## Mus musculus Slc7a14 (Solute carrier family 7 member 14) [Q8BXR1]

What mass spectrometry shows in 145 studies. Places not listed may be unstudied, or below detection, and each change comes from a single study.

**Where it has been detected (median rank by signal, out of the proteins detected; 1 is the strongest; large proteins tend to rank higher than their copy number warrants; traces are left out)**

dentate gyrus | #820 of 4700 (1 study)
pancreatic islets | #930 of 5900 (5 studies, 540 to 1500)
hypothalamus | #1200 of 6000 (7 studies, 940 to 2100)
Neuro-2a cells | #1400 of 6900 (3 studies, 570 to 2300)
hippocampus | #1200 of 4400 (39 studies, middle half 1100 to 1600)
spinal cord | #1600 of 5300 (2 studies, 1100 to 2100)
frontal cortex | #1600 of 5400 (2 studies, 1100 to 2200)
cortex | #1600 of 5400 (2 studies, 1600 to 1700)
medial prefrontal cortex | #1100 of 2400 (1 study)
corpus callosum | #1700 of 5100 (2 studies, 860 to 2600)
hippocampal CA pyramidal cell layer | #1600 of 3800 (1 study)
cerebral cortex | #2100 of 6300 (11 studies, middle half 2000 to 3400)
thalamus | #2500 of 8800 (1 study)
prefrontal cortex | #2100 of 6200 (3 studies, 2100 to 3700)
MIN6 cells | #2100 of 5600 (2 studies, 660 to 3500)
dentate gyrus granule cell layer | #1700 of 3700 (1 study)
cerebellum | #2300 of 6600 (5 studies, 1200 to 4200)
brain | #2200 of 5800 (32 studies, middle half 1800 to 2900)
striatum | #2200 of 5700 (7 studies, 980 to 3100)
nucleus accumbens | #2300 of 5400 (1 study)
brainstem | #2300 of 5000 (2 studies, 2200 to 2400)
cultured hippocampal neurons | #2200 of 4400 (1 study)
primary neurons | #3200 of 9200 (1 study)
hippocampal neurons | #2900 of 7300 (2 studies, 2700 to 3000)
retina | #3000 of 6700 (4 studies, 2300 to 4000)
neuroblastoma tumor | #3800 of 8200 (2 studies, 3300 to 4300)
midbrain | #3000 of 5100 (1 study)
dorsal root ganglion | #4100 of 8800 (2 studies, 1600 to 6500)
liver | #4300 of 8100 (2 studies, 1900 to 6600)
kidney | #4500 of 8200 (2 studies, 2400 to 6600)
forebrain | #4400 of 7600 (1 study)
cortical neurons | #5000 of 8600 (1 study)
hippocampal graft (Homo sapiens with Mus musculus) | #4800 of 7600 (1 study)
colon | #5200 of 7500 (1 study)

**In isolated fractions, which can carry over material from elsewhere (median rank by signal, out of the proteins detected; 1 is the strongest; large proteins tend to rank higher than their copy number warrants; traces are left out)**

hippocampus, synaptic membranes | #520 of 2900 (1 study)
brain, extracellular vesicles | #520 of 2500 (2 studies, 380 to 650)
hippocampus, synaptosomes | #860 of 5600 (2 studies, 560 to 1200)
brain, membranes | #900 of 4600 (1 study)
hippocampus, cytosol | #1500 of 7800 (1 study)
cerebral cortex, synaptosomes | #1700 of 8100 (1 study)
cerebral cortex, synaptoneurosomes | #2300 of 8600 (1 study)
cerebral cortex, cytosol | #2400 of 8200 (1 study)

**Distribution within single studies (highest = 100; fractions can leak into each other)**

brain 100, liver 42, kidney 28
hippocampus 100, cerebral cortex 52, cerebellum 37
brain 100, kidney 20, liver 20
dorsal root ganglion 100, dorsal spinal cord 94, sciatic nerve 48
hippocampus 100, septum 99, tectum 82, striatum 78, down to olfactory bulb 30

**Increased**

brain of C57BL/6J mice; 4 weeks vs 1 week of age: 2x (n=9)
organotypic hippocampal slice cultures from C57BL/6 mouse pups; Sindbis-eGFP vector (72 h) vs PBS injection: 1.9x (n=6)
sciatic nerve of 12-week-old female mice; spared nerve injury vs sham surgery, 7 days after: 2x (n=6)
sciatic nerve of 4-week-old male mice; spared nerve injury vs sham surgery, 7 days after: 2.2x (n=6)

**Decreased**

islets of Langerhans from young adult mice; beta-cell Atg7 knockout vs littermate control: 1.3x (n=3)

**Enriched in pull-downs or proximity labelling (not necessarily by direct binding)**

streptavidin pull-downs of biotinylated proteins from isolated cortical blood vessels of adult mice with astrocyte-specific AAV expression; astrocyte TurboID endfoot pull-down vs tdTomato control pull-down, both PBS-injected: quantified only in TurboID PBS (n=3)
streptavidin pull-downs from brainstem of adult mice; TH-Cre;Rosa26-TurboID biotinylated-protein pull-down vs wild-type without TurboID: 2.8x (n=3)
BioID streptavidin pull-downs from cultured mouse cortical neurons; TGOLN BioID pull-down vs luciferase BioID control: 2.7x (n=3)
anti-HA lysosome immunoprecipitates from mouse Neuro-2a neuroblastoma cells; TMEM192-3xHA anti-HA LysoIP vs untagged background, cells expressing human APOE3: 9.4x (n=3)
anti-HA lysosome immunoprecipitates from mouse Neuro-2a neuroblastoma cells; TMEM192-3xHA anti-HA LysoIP vs untagged background, cells expressing human APOE4: 6.5x (n=3)

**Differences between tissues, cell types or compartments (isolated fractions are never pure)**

Mus musculus; isolated brain endothelial cells vs full brain tissue: quantified only in Full brain (n=4)
Mus musculus synaptic membranes; cerebellum vs hippocampus, males: 2x lower (n=4)
Mus musculus; hippocampus vs cerebral cortex: 2x higher (n=16)
Mus musculus; kidney vs brain: 3.6x lower (n=2)
Mus musculus; kidney vs brain: 5x lower (n=2)
Mus musculus; liver vs brain: 2.4x lower (n=2)
Mus musculus; liver vs brain: 5x lower (n=2)

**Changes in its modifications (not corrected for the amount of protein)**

S744 phosphorylation (Q8BXR1): hippocampus of adult male C57BL/6N mice; pilocarpine-induced status epilepticus vs mock treatment, both 4 h after, diazepam given to both: 1.4x lower (n=4)